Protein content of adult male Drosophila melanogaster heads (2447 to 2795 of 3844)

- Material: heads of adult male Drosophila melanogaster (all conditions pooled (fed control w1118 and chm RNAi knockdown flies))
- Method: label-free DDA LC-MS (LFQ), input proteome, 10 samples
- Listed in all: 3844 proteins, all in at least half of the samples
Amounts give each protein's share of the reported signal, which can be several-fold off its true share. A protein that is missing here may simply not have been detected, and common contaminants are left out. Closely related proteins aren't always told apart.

2447. Ran binding protein 3, isoform B (RanBP3); 20 ppm
2448. Alpha-amylase B (Amy-d/Amy-p); 20 ppm
2449. Tetratricopeptide repeat protein 1 (Ttc1); 20 ppm
2450. Uncharacterized protein, isoform C (Dmel\CG12560); 20 ppm
2451. RNA-binding protein cabeza (caz); 20 ppm
2452. Malectin domain-containing protein (Dmel\CG9257); 20 ppm
2453. Pre-mRNA-processing factor 6 (Prp6); 20 ppm
2454. AT13091p (rngo); 20 ppm
2455. Single-stranded DNA-binding protein, mitochondrial (mtSSB); 19 ppm
2456. Protein seele (sel); 19 ppm
2457. Acylglycerol kinase, mitochondrial (Mulk); 19 ppm
2458. Eukaryotic peptide chain release factor subunit 1 (eRF1); 19 ppm
2459. GEO07678p1 (Npc2b); 19 ppm
2460. GH03113p (wrapper); 19 ppm
2461. Sinuous (sinu); 19 ppm
2462. Protein turtle (tutl); 19 ppm
2463. Eukaryotic translation initiation factor 3 subunit G-1 (eIF3g1); 19 ppm
2464. EG:BACN32G11.3 protein (Lrpprc2); 19 ppm
2465. GEO07442p1 (PDCD-5); 19 ppm
2466. Nicotinic acetylcholine receptor alpha5, isoform B (nAChRalpha5); 19 ppm
2467. Ubiquitin-fold modifier-conjugating enzyme 1 (Ufc1); 19 ppm
2468. Paraplegin, isoform A (Spg7); 19 ppm
2469. GH15894p (cg2736); 19 ppm
2470. Serine/threonine-protein kinase (PKD); 19 ppm
2471. Cell adhesion molecule Dscam2 (Dscam2); 19 ppm
2472. Opsin Rh6 (Rh6); 19 ppm
2473. Signal transducer and transcription activator (Stat92E); 19 ppm
2474. U6 snRNA-associated Sm-like protein LSm8 (l(3)neo7); 19 ppm
2475. Aquaporin (AQP); 19 ppm
2476. sn-1-specific diacylglycerol lipase ABHD11 (Dmel\CG2059); 19 ppm
2477. Juvenile hormone binding protein 3, isoform A (CT34439); 19 ppm
2478. COP9 signalosome complex subunit 6 (CSN6); 19 ppm
2479. Luciferin 4-monooxygenase (Dmel\CG6178); 19 ppm
2480. 26S proteasome non-ATPase regulatory subunit 9 (CG9588); 19 ppm
2481. LD18904p (schlank); 19 ppm
2482. Uridine-cytidine kinase (Uck); 19 ppm
2483. GH22266p (Dmel\CG13907); 19 ppm
2484. Ran-binding proteins 9/10 homolog (RanBPM); 19 ppm
2485. GH08941p (qsm); 19 ppm
2486. Fatty acyl-CoA reductase (Dmel\CG1441); 19 ppm
2487. Serrate RNA effector molecule homolog (Ars2); 19 ppm
2488. Fuseless, isoform A (fusl); 19 ppm
2489. choline-phosphate cytidylyltransferase (Pcyt1); 19 ppm
2490. GEO07581p1 (Obp83g); 19 ppm
2491. Uncharacterized protein CG45078 (CG45078); 19 ppm
2492. Fat-body protein 1 (Fbp1); 19 ppm
2493. Large ribosomal subunit protein mL37 (mRpL37); 19 ppm
2494. U6 snRNA-associated Sm-like protein LSm1 (LSm1); 19 ppm
2495. Dolichyl-phosphate beta-glucosyltransferase (wol); 19 ppm
2496. Methionine aminopeptidase 2 (und); 19 ppm
2497. Klingon (klg); 19 ppm
2498. Protein lava lamp (lva); 19 ppm
2499. Alpha-mannosidase (LManI); 19 ppm
2500. Proctolin (Proc); 19 ppm
2501. Non-specific serine/threonine protein kinase (AMPKalpha); 18 ppm
2502. Lamin-B receptor (LBR); 18 ppm
2503. D-amino acid oxidase 2, isoform B (Dmel\CG11236); 18 ppm
2504. FI07418p (Rab39); 18 ppm
2505. GEO08445p1 (Dmel\CG9686); 18 ppm
2506. MIP13653p (Dmel\CG14752); 18 ppm
2507. Replication protein A 70 kDa DNA-binding subunit (RPA1); 18 ppm
2508. Protein Turandot X (TotX); 18 ppm
2509. Serine/threonine-protein kinase CG17528 (CG17528); 18 ppm
2510. peptidyl-tRNA hydrolase (Dmel\CG14903); 18 ppm
2511. LDL receptor protein 1, isoform G (LRP1); 18 ppm
2512. Myosin binding subunit, isoform G (Mbs); 18 ppm
2513. Exchange protein directly activated by cAMP, isoform E (Epac); 18 ppm
2514. Putative RNA-binding protein Alsin2 (Alsin2); 18 ppm
2515. General odorant-binding protein 99a (Obp99a); 18 ppm
2516. Dolichol-phosphate mannosyltransferase subunit 1 (Dpm1); 18 ppm
2517. SET domain binding factor, isoform B (Sbf); 18 ppm
2518. Galactose-specific C-type lectin, isoform A (Lectin-galC1); 18 ppm
2519. Phospholipase A2 activator protein, isoform A (Plap); 18 ppm
2520. FI16623p1 (Dmel\CG15653); 18 ppm
2521. Dual specificity protein phosphatase (MKP-like); 18 ppm
2522. Endonuclease (EndoG); 18 ppm
2523. FI17817p1 (Tango5); 18 ppm
2524. EG:86E4.5 protein (Ocrl); 18 ppm
2525. Mitochondrial import inner membrane translocase subunit TIM14 (Tim14); 18 ppm
2526. Phosphatase Herzog (hzg); 18 ppm
2527. Caper, isoform A (Caper); 18 ppm
2528. SD07518p (Spp); 18 ppm
2529. Elongation factor Tu, mitochondrial (mEFTu2); 18 ppm
2530. DNA-directed RNA polymerase II subunit RPB3 (Polr2C); 18 ppm
2531. Supporter of activation of yellow protein (e(y)3); 18 ppm
2532. Peptidyl-prolyl cis-trans isomerase, rhodopsin-specific isozyme (ninaA); 18 ppm
2533. Phospholipid scramblase (scramb1); 18 ppm
2534. La-related protein Larp4B (Larp4B); 18 ppm
2535. Cytidine deaminase (Dmel\CG8360); 18 ppm
2536. Ubiquitin-conjugating enzyme E2 H (UbcE2H); 18 ppm
2537. Inwardly rectifying potassium channel 2, isoform B (Irk2); 18 ppm
2538. FI06908p (HP1b); 18 ppm
2539. Glutamate--cysteine ligase (Gclc); 18 ppm
2540. General odorant-binding protein 57c (Obp57c); 18 ppm
2541. Juvenile hormone-inducible protein 26 (JhI-26); 17 ppm
2542. E3 ubiquitin-protein ligase Kcmf1 (Kcmf1); 17 ppm
2543. Adaptor protein complex 1, mu subunit (AP-1mu); 17 ppm
2544. Ribosomal protein S6 kinase (S6k); 17 ppm
2545. Nitric oxide synthase (Nos); 17 ppm
2546. Probable hydroxyacid-oxoacid transhydrogenase, mitochondrial (T3dh); 17 ppm
2547. Tyrosine-protein phosphatase (Ptpmeg); 17 ppm
2548. Ribokinase (Dmel\CG13369); 17 ppm
2549. Krueppel target at 95D, isoform A (KrT95D); 17 ppm
2550. GH04942p (nahoda); 17 ppm
2551. FAD-dependent oxidoreductase domain-containing protein 1 homolog (l(2)37Bb); 17 ppm
2552. Ced-12 (Ced-12); 17 ppm
2553. LD35289p (Dmel\CG8003); 17 ppm
2554. Dynactin 6, p27 subunit (DCTN6-p27); 17 ppm
2555. Uncharacterized protein, isoform A (CG17276); 17 ppm
2556. CLIP domain-containing serine protease (SP18); 17 ppm
2557. LP09747p (Atf-2); 17 ppm
2558. Large ribosomal subunit protein uL4m (mRpL4); 17 ppm
2559. LD25575p (P58IPK); 17 ppm
2560. Leishmanolysin-like peptidase (Invadolysin); 17 ppm
2561. Cardio acceleratory peptide 2b (Capa); 17 ppm
2562. Septin-1 (Septin1); 17 ppm
2563. Space blanket (spab); 17 ppm
2564. Uncharacterized protein, isoform D (anon-EST:Posey2); 17 ppm
2565. Nedd8-activating enzyme E1 regulatory subunit (APP-BP1); 17 ppm
2566. LD45152p (Sf3b2); 17 ppm
2567. Dystrophin, isoforms A/C/F/G/H (Dys); 17 ppm
2568. Sin3A, isoform H (Sin3A); 17 ppm
2569. Probable cytochrome P450 6a13 (Cyp6a13); 17 ppm
2570. RIC3 acetylcholine receptor chaperone, isoform V (RIC-3); 17 ppm
2571. Tau-tubulin kinase homolog Asator (Asator); 17 ppm
2572. Nitrilase and fragile histidine triad fusion protein NitFhit (NitFhit); 17 ppm
2573. Glycerol-3-phosphate acyltransferase 4, isoform E (Gpat4); 17 ppm
2574. Trafficking protein particle complex subunit (Bet3); 17 ppm
2575. Aspartyl beta-hydroxylase variant 2 (Asph); 17 ppm
2576. Flavin-containing monooxygenase (Fmo-1); 17 ppm
2577. FI14001p1 (SNF4Agamma); 17 ppm
2578. Down syndrome cell adhesion molecule 1, isoform AQ (Dscam1); 17 ppm
2579. Mannosyl-oligosaccharide alpha-1,2-mannosidase IA (alpha-Man-Ia); 17 ppm
2580. LD27581p (Syx13); 17 ppm
2581. Uncharacterized protein (CG32194); 17 ppm
2582. LD40707p (l(1)G0289); 17 ppm
2583. Hephaestus (heph); 17 ppm
2584. MIP16184p (Dmel\CG7231); 17 ppm
2585. Protein furry (fry); 17 ppm
2586. MMS19 nucleotide excision repair protein (Mms19); 17 ppm
2587. Protein couch potato (cpo); 17 ppm
2588. Icarus, isoform A (ics); 17 ppm
2589. AT20596p (Strip); 17 ppm
2590. Hyperkinetic, isoform F (Hk); 17 ppm
2591. Fork head transcription factor long isoform (FoxK); 17 ppm
2592. Protein Skeletor, isoforms B/C (Skel); 17 ppm
2593. Carotenoid isomerooxygenase (ninaB); 17 ppm
2594. Exportin-2 (Cse1); 17 ppm
2595. ADP-ribosylation factor-like protein 1 (Arl1); 17 ppm
2596. Probable aminoacyl tRNA synthase complex-interacting multifunctional protein 2 (AIMP2); 17 ppm
2597. LD38433p (Dmel\CG5112); 16 ppm
2598. GH28815p (CG18238); 16 ppm
2599. Farnesyl transferase alpha, isoform A (Fnta); 16 ppm
2600. Nucleolar protein 58 (nop5); 16 ppm
2601. Juvenile hormone binding protein 1 (Jhbp1); 16 ppm
2602. Carmine, isoform A (cm); 16 ppm
2603. CHK domain-containing protein (Dmel\CG31098); 16 ppm
2604. U1 small nuclear ribonucleoprotein 70 kDa (snRNP-U1-70K); 16 ppm
2605. Non-specific serine/threonine protein kinase (msn); 16 ppm
2606. Bifocal, isoform F (bif); 16 ppm
2607. N-acetylglucosamine-6-phosphate deacetylase (CG17065); 16 ppm
2608. Tryptophan--tRNA ligase, mitochondrial (TrpRS-m); 16 ppm
2609. FI20903p1 (CG40498-RF); 16 ppm
2610. Proteasome assembly chaperone 1 (PSMG1); 16 ppm
2611. Supervillin, isoform AE (Svil); 16 ppm
2612. Brahma associated protein 55kD (Bap55); 16 ppm
2613. Nuclear pore glycoprotein p62 (Nup62); 16 ppm
2614. Small ribosomal subunit protein mS33 (mRpS33); 16 ppm
2615. Ribonuclease X25 (RNaseX25); 16 ppm
2616. RE10231p (Dmel\CG4658); 16 ppm
2617. Lysophosphatidylcholine acyltransferase (LPCAT); 16 ppm
2618. Axotactin (axo); 16 ppm
2619. Cellular repressor of E1A-stimulated genes, isoform A (CREG); 16 ppm
2620. TAR DNA-binding protein 43 (TBPH); 16 ppm
2621. Phospholipid scramblase (scramb2); 16 ppm
2622. LD06749p (Nopp140); 16 ppm
2623. Nucleoporin 43kD (Nup43); 16 ppm
2624. Probable methylthioribulose-1-phosphate dehydratase (CG11134); 16 ppm
2625. Mitochondrial fission process protein 1 (bs13c01.y1); 16 ppm
2626. FI03225p (ltl); 16 ppm
2627. Copper homeostasis protein cutC homolog (CG6136); 16 ppm
2628. L-threonine 3-dehydrogenase, mitochondrial (Tdh); 16 ppm
2629. Cation-transporting ATPase (Dmel\CG6230); 16 ppm
2630. Small VCP interacting protein, isoform A (BcDNA:RE03722); 16 ppm
2631. Glutaminyl-peptide cyclotransferase (QC); 16 ppm
2632. GH17661p (Targ2); 16 ppm
2633. FI18641p1 (Gli); 16 ppm
2634. Structural maintenance of chromosomes protein (SMC3); 16 ppm
2635. Melanization protease 1 (MP1); 16 ppm
2636. Probable peptidyl-tRNA hydrolase 2 (CG1307); 16 ppm
2637. Immune-induced peptide 18 (IM18); 16 ppm
2638. High affinity cGMP-specific 3',5'-cyclic phosphodiesterase 9A (Pde9); 16 ppm
2639. Mitochondrial ribosomal protein S23 (mRpS23); 16 ppm
2640. Transforming acidic coiled-coil protein, isoform E (tacc); 16 ppm
2641. GH27479p (Tsp); 16 ppm
2642. Neuropathy target esterase sws (sws); 16 ppm
2643. Cysteine and histidine-rich domain-containing protein morgana (mora); 16 ppm
2644. BcDNA.GH02384 (BcDNA.GH02384); 16 ppm
2645. UPAR/Ly6 domain-containing protein bou (bou); 16 ppm
2646. ADP-ribosylation factor GTPase activating protein 3, isoform G (ArfGAP3); 16 ppm
2647. GH08193p (c-SPH166); 16 ppm
2648. Glucosidase 1, isoform B (GCS1); 16 ppm
2649. LD13361p (Snx27); 16 ppm
2650. GH16740p (GstT4); 16 ppm
2651. Mitochondrial ribosomal protein L21, isoform A (mRpL21); 16 ppm
2652. Ethanolamine kinase (eas); 15 ppm
2653. QKR58E-3 (qkr58E-3); 15 ppm
2654. Musashi, isoform H (msi); 15 ppm
2655. SD21168p (Gns); 15 ppm
2656. Protein hook (hook); 15 ppm
2657. FI01864p (CG33295); 15 ppm
2658. Synaptic plasticity regulator PANTS (Dmel\CG15908); 15 ppm
2659. non-specific serine/threonine protein kinase (GckIII); 15 ppm
2660. Coronin (pod1); 15 ppm
2661. Calcium uniporter protein, mitochondrial (MCU); 15 ppm
2662. GH19218p (nolo); 15 ppm
2663. Putative alpha-L-fucosidase (Fuca); 15 ppm
2664. Integral membrane protein 2 (Dmel\CG3662); 15 ppm
2665. Autophagy-related protein 9 (Atg9); 15 ppm
2666. Transmembrane protein 120 homolog (CG32795); 15 ppm
2667. Ubiquinone biosynthesis O-methyltransferase, mitochondrial (Coq3); 15 ppm
2668. Protein MON2 homolog (mon2); 15 ppm
2669. Mitochondrial potassium channel ATP-binding subunit (Dmel\CG1824); 15 ppm
2670. GH10642p (hebe); 15 ppm
2671. Discs overgrown protein kinase (dco); 15 ppm
2672. Glycine N-methyltransferase (Gnmt); 15 ppm
2673. Protein bicaudal D (BicD); 15 ppm
2674. Lysine-specific demethylase 5 (Kdm5); 15 ppm
2675. SH2/SH3 adapter protein dreadlocks (dock); 15 ppm
2676. Nuclear receptor-binding protein homolog (Madm); 15 ppm
2677. Protein numb (numb); 15 ppm
2678. valine--tRNA ligase (ValRS-m); 15 ppm
2679. LD01937p (Dmel\CG12567); 15 ppm
2680. COP9 signalosome complex subunit 2 (alien); 15 ppm
2681. NF-kappa-B inhibitor cactus (cact); 15 ppm
2682. RE54691p (Dmel\CG3803); 15 ppm
2683. Sin3A-associated protein 130, isoform F (Sap130); 15 ppm
2684. Protein held out wings (how); 15 ppm
2685. Ribosome-recycling factor, mitochondrial (mRRF1); 15 ppm
2686. Large ribosomal subunit protein uL10m (mRpL10); 15 ppm
2687. LD12115p (Dmel\CG7289); 15 ppm
2688. Band 7 protein CG42540 (CG42540); 15 ppm
2689. Uncharacterized protein, isoform G (AAF47782); 15 ppm
2690. RILP-like protein homolog (Rilpl); 15 ppm
2691. LP09696p (Tango9); 15 ppm
2692. FI20805p1 (BcDNA:RE63764); 15 ppm
2693. small monomeric GTPase (Rap2l); 15 ppm
2694. ER membrane protein complex subunit 10 (CG7783); 15 ppm
2695. Cuticular protein 66Cb (Cpr66Cb); 15 ppm
2696. GEO12576p1 (BcDNA:RE63063); 15 ppm
2697. U1 small nuclear ribonucleoprotein A (snf); 15 ppm
2698. LD39232p2 (Dmel\CG43346); 15 ppm
2699. L-dopachrome tautomerase yellow-f2 (yellow-f2); 15 ppm
2700. Transcription activator GAGA (Trl); 15 ppm
2701. Mannose-1-phosphate guanylyltransferase catalytic subunit beta (Gmppb); 15 ppm
2702. EG:100G10.3 protein (eIF2Bbeta); 15 ppm
2703. ATP-binding cassette sub-family F member 1 (Dmel\CG1703); 15 ppm
2704. Locomotion-related protein Hikaru genki (hig); 15 ppm
2705. Myosin heavy chain-like, isoform A (Mhcl); 15 ppm
2706. LD24471p (LD24471); 15 ppm
2707. Inactive serine protease scarface (scaf); 15 ppm
2708. WD repeat-containing protein 37 (Wdr37); 15 ppm
2709. Vacuolar protein sorting 20, isoform A (Vps20); 15 ppm
2710. Probable cytochrome P450 6a21 (Cyp6a21); 15 ppm
2711. Signal recognition particle 19 kDa protein (Srp19); 15 ppm
2712. Salivary glue protein Sgs-5 (Sgs5); 15 ppm
2713. COX assembly mitochondrial protein (Dmel\CG17996); 15 ppm
2714. Insulin-like peptide 5 (Ilp5); 15 ppm
2715. Diuretic hormone class 2 (Dh31); 15 ppm
2716. WD_REPEATS_REGION domain-containing protein (Dmel\CG3909); 15 ppm
2717. AT06125p (Dmel\CG6195); 14 ppm
2718. GH02671p (lqfR); 14 ppm
2719. FI04439p (TBC1D16); 14 ppm
2720. Trithorax group protein osa (osa); 14 ppm
2721. GH19849p (Dmel\CG6656); 14 ppm
2722. I[[h]] channel, isoform B (Ih); 14 ppm
2723. GH08677p (nmd); 14 ppm
2724. DDB1- and CUL4-associated factor 7 (wap); 14 ppm
2725. Caspar, isoform C (casp); 14 ppm
2726. Vitellogenin-2 (Yp2); 14 ppm
2727. Proteasome assembly chaperone 2 (Dmel\CG12321); 14 ppm
2728. Venom dipeptidyl peptidase 4 (Dpp10); 14 ppm
2729. Ubiquitin fusion degradation protein 1 homolog (Ufd1); 14 ppm
2730. Exocyst complex component 6 (Sec15); 14 ppm
2731. LD15217p (Pi3K68D); 14 ppm
2732. Transporter (Dmel\CG10804); 14 ppm
2733. Uncharacterized protein, isoform A (CG18499); 14 ppm
2734. Barentsz, isoform A (btz); 14 ppm
2735. Intraflagellar transport protein 122 homolog (Oseg1); 14 ppm
2736. BPTI/Kunitz inhibitor domain-containing protein (Dmel\CG10031); 14 ppm
2737. Protein arginine methyltransferase NDUFAF7 homolog, mitochondrial (CG17726); 14 ppm
2738. AT19154p (Scox); 14 ppm
2739. Echinoid, isoform C (ed); 14 ppm
2740. Small ribosomal subunit protein bS16m (mRpS16); 14 ppm
2741. Glutamine-dependent NAD(+) synthetase (Nadsyn); 14 ppm
2742. Precursor RNA processing 3, isoform B (Prp3); 14 ppm
2743. 3-Hydroxymethyl-3-methylglutaryl-CoA lyase, isoform A (Hmgcl); 14 ppm
2744. LD07988p (Dmel\CG8578); 14 ppm
2745. Uncharacterized protein, isoform J (CG32355); 14 ppm
2746. Ras-related protein Rab-30 (Rab30); 14 ppm
2747. Tryptophan 2,3-dioxygenase (v); 14 ppm
2748. LD35981p (cg6961); 14 ppm
2749. U6 snRNA-associated Sm-like protein LSm3 (LSm3); 14 ppm
2750. RE58324p (anon-WO02059370.23); 14 ppm
2751. Venom allergen-1 (scpr-B); 14 ppm
2752. Ecdysone-induced protein 75B, isoform B (Eip75B); 14 ppm
2753. Exocyst complex component 4 (Sec8); 14 ppm
2754. Large ribosomal subunit protein mL39 (mRpL39); 14 ppm
2755. Ankyrin repeat and KH domain-containing protein mask (mask); 14 ppm
2756. FI08802p (Dmel\CG5515); 14 ppm
2757. Probable U2 small nuclear ribonucleoprotein A' (U2A); 14 ppm
2758. Peptidase_M3 domain-containing protein (Dmel\CG7791); 14 ppm
2759. Fiery mountain, isoform B (fmt); 14 ppm
2760. Vitellogenin-3 (Yp3); 14 ppm
2761. AT19138p (Triap2); 14 ppm
2762. Small ribosomal subunit protein mS39 (Ptcd3); 14 ppm
2763. LD29223p (par-6); 14 ppm
2764. Protein odr-4 homolog (CG10616); 14 ppm
2765. Proton-coupled zinc antiporter SLC30A9, mitochondrial (ZnT49B); 14 ppm
2766. Protein groucho (gro); 14 ppm
2767. Black, isoform A (b); 13 ppm
2768. GH11193p (Rab18); 13 ppm
2769. Nuclear pore complex protein Nup50 (Nup50); 13 ppm
2770. Alpha-mannosidase (alpha-Man-IIb); 13 ppm
2771. Palmitoyltransferase (Dmel\CG5196); 13 ppm
2772. FI21225p1 (unc-45); 13 ppm
2773. Phosphoserine phosphatase (aay); 13 ppm
2774. Signal recognition particle receptor subunit alpha homolog (SrpRalpha); 13 ppm
2775. GEO10172p1 (mRpS18C); 13 ppm
2776. NADH dehydrogenase (ubiquinone) complex I, assembly factor 6 homolog (sicily); 13 ppm
2777. GEO08456p1 (Dmel\CG30373); 13 ppm
2778. Wurmchen 1, isoform B (Dmel\CG43780); 13 ppm
2779. Zinc finger protein-like 1 homolog (CG5382); 13 ppm
2780. Decapping protein 1, isoform A (DCP1); 13 ppm
2781. Canoe, isoform G (cno); 13 ppm
2782. GH27759p (Dmel\CG1136); 13 ppm
2783. N-terminal amino-acid N(alpha)-acetyltransferase NatA (vnc); 13 ppm
2784. Dystrobrevin (Dyb); 13 ppm
2785. Carboxy terminus of Hsp70-interacting protein (STUB1); 13 ppm
2786. Neuromusculin, isoform A (nrm); 13 ppm
2787. Uncharacterized protein, isoform D (Dmel\CG12814); 13 ppm
2788. Gram-negative bacteria-binding protein 3 (GNBP3); 13 ppm
2789. Protein similar (sima); 13 ppm
2790. Nuclear autoantigenic sperm protein homolog (Nasp); 13 ppm
2791. Elongator complex protein 6 (Elp6); 13 ppm
2792. Spinophilin, isoform I (Spn); 13 ppm
2793. Uncharacterized protein, isoform C (CG31367); 13 ppm
2794. Disco-interacting protein 2 (DIP2); 13 ppm
2795. Alpha-methylacyl-CoA racemase, isoform A (Amacr); 13 ppm